## Salmo salar pgk1 Phosphoglycerate kinase

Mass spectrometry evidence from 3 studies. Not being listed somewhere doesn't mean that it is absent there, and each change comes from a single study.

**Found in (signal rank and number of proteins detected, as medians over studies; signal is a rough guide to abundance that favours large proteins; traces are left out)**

- medulla oblongata  rank 120 of 9100 (1 study)
- optic tectum  rank 140 of 9400 (1 study)
- telencephalon  rank 180 of 9700 (1 study)
- cerebellum  rank 210 of 9300 (1 study)
- pituitary gland  rank 240 of 9400 (1 study)
- foodcrust  rank 41 of 190 (1 study)
- blood serum  rank 140 of 440 (1 study)